**Pet100 PET100 cytochrome c oxidase chaperone in Rattus norvegicus**

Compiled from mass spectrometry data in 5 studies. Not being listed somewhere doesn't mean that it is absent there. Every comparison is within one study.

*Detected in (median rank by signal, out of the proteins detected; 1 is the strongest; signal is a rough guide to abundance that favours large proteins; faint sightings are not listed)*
heart left ventricle  rank 1800 of 3300 (1 study)
heart  rank 2900 of 6700 (1 study)
left ventricle  rank 3500 of 5400 (1 study)

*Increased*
hearts of young Sprague-Dawley rats, males and females pooled; doxorubicin vs saline: 1.6× (n=6)
membrane-enriched fraction of rat L6 myoblast cell line differentiated into myotubes; 7-day myotubes vs undifferentiated myoblasts: 1.5× (n=3)

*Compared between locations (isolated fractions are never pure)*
heart tissue of rats; left atrium vs left ventricle: 2.8× lower (n=3)